Proteins in knee synovial fluid of mice with antibody-induced arthritis (rows 1–390 of 1954)

Synovial fluid was collected from both knee joints of mice with collagen antibody-induced arthritis, a model in which injected antibodies against cartilage collagen trigger acute joint inflammation. Cells were removed by centrifugation, so this is the cell-free fluid. Samples came from mice given the recombinant anti-type-II-collagen antibody R69-4 and from untreated arthritic mice, considered together here.

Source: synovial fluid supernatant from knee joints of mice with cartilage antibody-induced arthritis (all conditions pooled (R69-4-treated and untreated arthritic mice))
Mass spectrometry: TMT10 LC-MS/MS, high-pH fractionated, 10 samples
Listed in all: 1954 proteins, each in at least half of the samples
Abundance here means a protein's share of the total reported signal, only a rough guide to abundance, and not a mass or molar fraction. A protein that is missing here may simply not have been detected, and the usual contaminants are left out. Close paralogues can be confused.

| symbol | protein id | amount (%) |
| --- | --- | --- |
| Alb | P07724 | 2.9 |
| C3 | P01027 | 2.6 |
| Apob | E9Q414 | 2.3 |
| Pzp | Q61838 | 1.9 |
| Mug1 | P28665 | 1.9 |
| Fgb | Q8K0E8 | 1.9 |
| Tf | Q921I1 | 1.9 |
| Fn1 | P11276 | 1.7 |
| Fgg | Q8VCM7 | 1.3 |
| Hp | Q61646 | 1.2 |
| Fga | E9PV24 | 1.2 |
| Serpina3k | P07759 | 1.1 |
| Apoa1 | Q00623 | 0.97 |
| C5 | P06684 | 0.83 |
| C4b/C4a | P01029 | 0.82 |
| Cfh | P06909 | 0.81 |
| Myh9 | Q8VDD5 | 0.8 |
| Cp | Q61147 | 0.79 |
| Itih4 | E9PVD2 | 0.78 |
| Hpx | Q91X72 | 0.76 |
| Plg | P20918 | 0.73 |
| Prg4 | Q9JM99 | 0.71 |
| Serpina3n | Q91WP6 | 0.7 |
| Flna | Q8BTM8 | 0.66 |
| Ces1c | P23953 | 0.65 |
| Serpina1a | P07758 | 0.56 |
| Ltf | P08071 | 0.55 |
| Gc | P21614 | 0.54 |
| Kng1 | O08677 | 0.53 |
| Cfb | P04186 | 0.52 |
| Tln1 | P26039 | 0.52 |
| Itih1 | Q61702 | 0.49 |
| Apoa4 | P06728 | 0.48 |
| Gsn | P13020 | 0.48 |
| Actg1 | P63260 | 0.46 |
| Serpinc1 | P32261 | 0.44 |
| Hbb-bs | A8DUK4 | 0.43 |
| Apoh | Q01339 | 0.41 |
| Cfi | Q61129 | 0.4 |
| Itih3 | Q61704 | 0.4 |
| Ngp | O08692 | 0.4 |
| Itih2 | Q61703 | 0.39 |
| C7 | D3YXF5 | 0.38 |
| Serpina1e | Q00898 | 0.37 |
| Igk | Q58EU8 | 0.37 |
| Anxa1 | P10107 | 0.36 |
| Pkm | P52480 | 0.33 |
| H4c1 | P62806 | 0.32 |
| F2 | P19221 | 0.32 |
| Serpina1d | Q00897 | 0.31 |
| Inhca | Q9DBD0 | 0.31 |
| Vcl | Q64727 | 0.31 |
| HC | A0A0B6VMB2 | 0.3 |
| Afm | O89020 | 0.3 |
| Lcp1 | Q61233 | 0.3 |
| Clu | Q06890 | 0.29 |
| Apoa2 | Q6LD55 | 0.29 |
| C8b | Q8BH35 | 0.28 |
| Klkb1 | P26262 | 0.28 |
| Eef2 | P58252 | 0.27 |
| Hspa8 | P63017 | 0.27 |
| Chil3 | O35744 | 0.27 |
| Iqgap1 | Q9JKF1 | 0.26 |
| C8a | Q8K182 | 0.26 |
| C9 | P06683 | 0.26 |
| Apoe | P08226 | 0.26 |
| Ighm | P01872 | 0.25 |
| C6 | E9Q6D8 | 0.25 |
| Pygl | Q9ET01 | 0.25 |
| Mup6/Mup11/Mup18 | P02762 | 0.25 |
| Eef1a1 | P10126 | 0.25 |
| Itgam | P05555 | 0.24 |
| Hrg | Q9ESB3 | 0.24 |
| Itgb2 | P11835 | 0.24 |
| Aldoa | P05064 | 0.24 |
| Hba | P01942 | 0.24 |
| Hsp90ab1 | P11499 | 0.24 |
| Lta4h | P24527 | 0.23 |
| Hspa5 | P20029 | 0.23 |
| Cap1 | P40124 | 0.23 |
| Hist1h2bp/H2bc12/H2bc3/… | Q8CGP2 | 0.23 |
| Igha | Q91WR1 | 0.23 |
| Gm4788 | E9Q8B5 | 0.23 |
| Gapdh | P16858 | 0.22 |
| Thbs1 | P35441 | 0.22 |
| Tkt | P40142 | 0.22 |
| F5 | O88783 | 0.22 |
| Vim | P20152 | 0.21 |
| Serpina10 | Q8R121 | 0.21 |
| Eno1 | P17182 | 0.21 |
| Cltc | Q68FD5 | 0.21 |
| F13a1 | Q8BH61 | 0.21 |
| Egfr | Q01279 | 0.21 |
| Qsox1 | Q8BND5 | 0.2 |
| Gpi | P06745 | 0.2 |
| Mpo | P11247 | 0.2 |
| Fasn | P19096 | 0.2 |
| Msn | P26041 | 0.2 |
| Gpld1 | O70362 | 0.2 |
| Anxa2 | P07356 | 0.19 |
| Cd177 | Q8R2S8 | 0.19 |
| G6pdx | Q00612 | 0.19 |
| H1f3 | Q3U292 | 0.19 |
| Ttr | P07309 | 0.19 |
| Fetub | Q9QXC1 | 0.18 |
| Pgk1 | P09411 | 0.18 |
| Serpina3m | Q03734 | 0.18 |
| C4bpa | P08607 | 0.18 |
| Arhgdib | Q61599 | 0.18 |
| Kng2 | Q6S9I0 | 0.18 |
| Serpinf2 | Q61247 | 0.18 |
| Actn1 | Q7TPR4 | 0.18 |
| Ckm | P07310 | 0.18 |
| Vtn | P29788 | 0.17 |
| Ldha | P06151 | 0.17 |
| F13b | Q07968 | 0.17 |
| S100a9 | P31725 | 0.17 |
| Serping1 | P97290 | 0.17 |
| Lifr | P42703 | 0.17 |
| Ca3 | P16015 | 0.16 |
| Apcs | P12246 | 0.16 |
| Pgd | Q9DCD0 | 0.16 |
| H3c2 | P84228 | 0.16 |
| Dync1h1 | Q9JHU4 | 0.16 |
| Serpina1b | P22599 | 0.16 |
| Ambp | Q07456 | 0.15 |
| Ahsg | P29699 | 0.15 |
| Ighg3 | P03987 | 0.15 |
| Tuba1a/Tuba3a | P68369 | 0.15 |
| Pfn1 | P62962 | 0.15 |
| Pdia3 | P27773 | 0.15 |
| Mgam | A0A571BF69 | 0.15 |
| Fabp4 | P04117 | 0.15 |
| Serpinb1a | Q9D154 | 0.15 |
| Hsp90b1 | P08113 | 0.15 |
| Serpind1 | P49182 | 0.15 |
| Cybb | Q61093 | 0.14 |
| Ptprc | P06800 | 0.14 |
| F10 | O88947 | 0.14 |
| Orm1 | Q60590 | 0.14 |
| Masp1 | P98064 | 0.14 |
| Uba1 | Q02053 | 0.14 |
| Azgp1 | Q64726 | 0.14 |
| Vcp | Q01853 | 0.14 |
| C1s1 | Q8CG14 | 0.14 |
| Bpifa2 | P07743 | 0.14 |
| Coro1a | O89053 | 0.14 |
| Pon1 | P52430 | 0.13 |
| Mmp9 | P41245 | 0.13 |
| Wdr1 | O88342 | 0.13 |
| Vwf | Q8CIZ8 | 0.13 |
| C1ra/C1rb | Q8CG16 | 0.13 |
| Gdi2 | Q61598 | 0.13 |
| Calr | P14211 | 0.13 |
| Actr3 | Q99JY9 | 0.12 |
| Saa2 | P05367 | 0.12 |
| Uap1 | Q91YN5 | 0.12 |
| Xdh | Q00519 | 0.12 |
| Ncl | P09405 | 0.12 |
| Il1rap | Q61730 | 0.12 |
| Cd5l | Q9QWK4 | 0.12 |
| Cpn2 | Q9DBB9 | 0.12 |
| Tpi1 | P17751 | 0.12 |
| Serpina6 | Q06770 | 0.12 |
| Hk3 | Q3TRM8 | 0.12 |
| Masp2 | Q91WP0 | 0.11 |
| Anxa5 | P48036 | 0.11 |
| P4hb | P09103 | 0.11 |
| Ptpn6 | P29351 | 0.11 |
| Eno3 | P21550 | 0.11 |
| Ncf2 | O70145 | 0.11 |
| Gda | Q9R111 | 0.11 |
| LOC207685 | Q9D8W4 | 0.11 |
| Ywhae | P62259 | 0.11 |
| Anxa3 | O35639 | 0.11 |
| Rab7a | P51150 | 0.11 |
| Apoc1 | P34928 | 0.11 |
| Gpx3 | P46412 | 0.11 |
| H2-Q10 | P01898 | 0.11 |
| Nme2 | Q01768 | 0.11 |
| Tpm3 | Q58E70 | 0.11 |
| Tubb4b/Tubb4a | P68372 | 0.11 |
| Sptan1 | P16546 | 0.11 |
| Cpn1 | Q9JJN5 | 0.1 |
| Psap | Q61207 | 0.1 |
| Cpb2 | Q9JHH6 | 0.1 |
| Hspa4 | Q61316 | 0.1 |
| Pgam1 | Q9DBJ1 | 0.1 |
| Saa4 | P31532 | 0.1 |
| Pgm1 | Q9D0F9 | 0.1 |
| Rbp4 | Q00724 | 0.1 |
| Q9D8L4 | Q9D8L4 | 0.1 |
| H2ax | P27661 | 0.1 |
| Anxa11 | P97384 | 0.099 |
| Anxa6 | Q99JX6 | 0.099 |
| Cfl1 | P18760 | 0.099 |
| Actn4 | P57780 | 0.099 |
| Thbs4 | Q9Z1T2 | 0.098 |
| Ywhaz | P63101 | 0.096 |
| Pros1 | Q08761 | 0.096 |
| F9 | P16294 | 0.096 |
| Serpinf1 | P97298 | 0.095 |
| Hmgb2 | P30681 | 0.095 |
| Cpne3 | Q8BT60 | 0.095 |
| Cfp | P11680 | 0.095 |
| Stip1 | Q60864 | 0.094 |
| Ppp2r1a | Q76MZ3 | 0.094 |
| Aldh2 | P47738 | 0.094 |
| Prdx5 | P99029 | 0.092 |
| Ecm1 | Q61508 | 0.092 |
| Mbl2 | P41317 | 0.091 |
| Selenop | P70274 | 0.091 |
| Rnh1 | Q91VI7 | 0.09 |
| Comp | Q9R0G6 | 0.089 |
| Tnc | Q80YX1 | 0.089 |
| Gpx1 | P11352 | 0.088 |
| Idh1 | O88844 | 0.088 |
| Ca2 | P00920 | 0.087 |
| Saa1 | P05366 | 0.086 |
| Lum | P51885 | 0.086 |
| Sptbn1 | Q62261 | 0.086 |
| Dcn | P28654 | 0.086 |
| Capzb | P47757 | 0.085 |
| Rhoa/Rhoc | Q9QUI0 | 0.085 |
| Fcn1 | O70165 | 0.085 |
| Gstm1 | P10649 | 0.084 |
| Prdx6 | O08709 | 0.084 |
| H1-5 | P43276 | 0.083 |
| Taldo1 | Q93092 | 0.083 |
| Cfd | P03953 | 0.083 |
| Lcat | P16301 | 0.083 |
| C8g | Q8VCG4 | 0.082 |
| F12 | Q80YC5 | 0.082 |
| Ctsb | P10605 | 0.082 |
| Myl6 | Q60605 | 0.082 |
| Hsp90aa1 | P07901 | 0.082 |
| Dars1 | Q922B2 | 0.082 |
| Prdx2 | Q61171 | 0.082 |
| Gpd1 | P13707 | 0.081 |
| Tagln2 | Q9WVA4 | 0.081 |
| Rps27a/Ubc/Ubb | P62983 | 0.08 |
| Mfge8 | P21956 | 0.08 |
| Ppia | P17742 | 0.078 |
| Apod | P51910 | 0.078 |
| Ezr | P26040 | 0.078 |
| Tcn2 | O88968 | 0.077 |
| Hnrnpu | Q8VEK3 | 0.076 |
| Niban1 | Q3UW53 | 0.076 |
| Apoc3 | P33622 | 0.076 |
| AI182371 | Q8BWS8 | 0.076 |
| Pltp | P55065 | 0.076 |
| Myo1f | P70248 | 0.076 |
| Arpc2 | Q9CVB6 | 0.076 |
| Gsr | P47791 | 0.074 |
| Mdh1 | P14152 | 0.074 |
| Samhd1 | Q60710 | 0.074 |
| Pdcd6ip | Q9WU78 | 0.073 |
| Cfhr2 | Q8R0I8 | 0.073 |
| Proz | Q9CQW3 | 0.073 |
| Ugdh | O70475 | 0.073 |
| Agt | P11859 | 0.073 |
| Chi3l1 | Q61362 | 0.072 |
| Psma1 | Q9R1P4 | 0.072 |
| Pabpc1 | P29341 | 0.072 |
| Habp2 | Q8K0D2 | 0.072 |
| Gnai2 | P08752 | 0.072 |
| Hgfac | Q9R098 | 0.071 |
| Lbp | Q61805 | 0.071 |
| Eif4a1/Eif4a2 | P60843 | 0.07 |
| Ncf1 | Q09014 | 0.069 |
| Col1a1 | P11087 | 0.069 |
| Arpc1b | Q9WV32 | 0.069 |
| Itgb2l | Q3UV74 | 0.069 |
| Cdc42 | P60766 | 0.069 |
| Hmgn2 | P09602 | 0.069 |
| Serpinb6 | Q60854 | 0.068 |
| S100a11 | P50543 | 0.068 |
| Arhgdia | Q99PT1 | 0.068 |
| Macroh2a1 | Q9QZQ8 | 0.068 |
| Igh | Q6PIP8 | 0.067 |
| Sri | Q6P069 | 0.067 |
| Prdx1 | P35700 | 0.067 |
| Cyrib | Q921M7 | 0.067 |
| B2m | P01887 | 0.067 |
| Dpysl2 | O08553 | 0.067 |
| Lcn2 | P11672 | 0.067 |
| Clic1 | Q9Z1Q5 | 0.066 |
| Mbl1 | P39039 | 0.066 |
| Grn | P28798 | 0.066 |
| Ces1b | D3Z5G7 | 0.065 |
| Eef1g | Q9D8N0 | 0.065 |
| Dstn | Q9R0P5 | 0.065 |
| Ehd1 | Q9WVK4 | 0.065 |
| Tgfbi | P82198 | 0.065 |
| Hnrnpa2b1 | O88569 | 0.065 |
| Pvalb | P32848 | 0.065 |
| Pla2g7 | Q60963 | 0.065 |
| Fermt3 | Q8K1B8 | 0.064 |
| Ran/Rasl2-9 | P62827 | 0.064 |
| Apom | Q9Z1R3 | 0.064 |
| Ugp2 | Q91ZJ5 | 0.064 |
| Lrrfip1 | Q3UZ39 | 0.063 |
| Hnrnpk | P61979 | 0.063 |
| F7 | P70375 | 0.063 |
| Fbln1 | Q08879 | 0.063 |
| Sun2 | Q8BJS4 | 0.063 |
| Pnp | P23492 | 0.062 |
| Rnpep | Q8VCT3 | 0.061 |
| Acly | Q91V92 | 0.061 |
| Lmnb1 | P14733 | 0.061 |
| Rack1 | P68040 | 0.061 |
| Rab1b | Q9D1G1 | 0.061 |
| Gnb2 | P62880 | 0.06 |
| Ywhag | P61982 | 0.06 |
| Serpina7 | P61939 | 0.059 |
| Lrp1 | Q91ZX7 | 0.059 |
| Cndp2 | Q9D1A2 | 0.059 |
| Akr1b1 | P45376 | 0.059 |
| Crp | P14847 | 0.058 |
| Psma7 | Q9Z2U0 | 0.058 |
| Actr2 | P61161 | 0.058 |
| Canx | P35564 | 0.058 |
| Calm3/Calm2/Calm1 | P0DP28 | 0.058 |
| Rap1b | Q99JI6 | 0.057 |
| Psma4 | Q9R1P0 | 0.057 |
| Lsp1 | P19973 | 0.057 |
| Ppa1 | Q9D819 | 0.056 |
| Blmh | Q8R016 | 0.056 |
| Camp | P51437 | 0.056 |
| Ftl1 | P29391 | 0.056 |
| Padi4 | Q9Z183 | 0.056 |
| Plbd1 | Q8VCI0 | 0.056 |
| Cfhr1 | Q61406 | 0.055 |
| Pglyrp2 | Q8VCS0 | 0.055 |
| Gfpt2 | Q9Z2Z9 | 0.055 |
| Lrg1 | Q91XL1 | 0.055 |
| Rps3 | P62908 | 0.055 |
| Park7 | Q99LX0 | 0.055 |
| Pgam2 | O70250 | 0.055 |
| Cand1 | Q6ZQ38 | 0.054 |
| Cct8 | P42932 | 0.054 |
| Capg | P24452 | 0.054 |
| Fmnl1 | Q9JL26 | 0.054 |
| Rhog | P84096 | 0.054 |
| Atp6v1a | P50516 | 0.053 |
| Psme1 | P97371 | 0.053 |
| Marcks | P26645 | 0.053 |
| Cyfip2 | Q5SQX6 | 0.053 |
| Acan | Q61282 | 0.053 |
| Adss1 | P28650 | 0.052 |
| Csf1r | P09581 | 0.052 |
| Npepps | Q11011 | 0.052 |
| Sod1 | P08228 | 0.052 |
| Ywhab | Q9CQV8 | 0.052 |
| Copa | Q8CIE6 | 0.052 |
| Ywhah | P68510 | 0.051 |
| Myl12b/Myl9 | Q3THE2 | 0.051 |
| Efemp1 | Q8BPB5 | 0.051 |
| C1qa | P98086 | 0.051 |
| Esd | Q9R0P3 | 0.051 |
| Iglc2 | P01844 | 0.051 |
| Prep | Q9QUR6 | 0.051 |
| Mmp3 | P28862 | 0.051 |
| Dock2 | Q8C3J5 | 0.051 |
| Pygm | Q9WUB3 | 0.051 |
| Cotl1 | Q9CQI6 | 0.051 |
| Mdh2 | P08249 | 0.05 |
| Ahnak | E9Q616 | 0.05 |
| Pnkp | Q9JLV6 | 0.05 |
| Igfals | P70389 | 0.05 |
| Tfrc | Q62351 | 0.05 |
| Anp32a | O35381 | 0.05 |
| Atic | Q9CWJ9 | 0.05 |
| Psma6 | Q9QUM9 | 0.05 |
| Ap2b1 | Q9DBG3 | 0.049 |
| Amy1 | P00687 | 0.049 |
| Ncf4 | P97369 | 0.049 |
| Chad | O55226 | 0.049 |
| Cct2 | P80314 | 0.049 |
| Mmp8 | O70138 | 0.049 |
| Mst1 | P26928 | 0.049 |
| Tnfaip6 | O08859 | 0.048 |
| Pak2 | Q8CIN4 | 0.048 |
| Slc25a5/Slc25a4 | P51881 | 0.048 |
| Ace | P09470 | 0.048 |
| Hmgb1 | P63158 | 0.048 |
| Tmsb10/Tmsb4x | Q6ZWY8 | 0.048 |
| Got1 | P05201 | 0.047 |
| Anxa7 | Q07076 | 0.047 |
| Rps2 | P25444 | 0.047 |

Inflamed synovial fluid is largely a plasma filtrate, so albumin, complement C3, fibrinogens, transferrin and protease inhibitors such as murinoglobulin and pregnancy zone protein dominate. Lubricin (Prg4), the joint-surface lubricant made by synovial cells, ranks high and marks this as joint fluid rather than plasma. Cytoskeletal proteins such as myosin-9, filamin-A and talin-1, together with neutrophil granule protein and lactotransferrin, likely come from platelets and infiltrating neutrophils.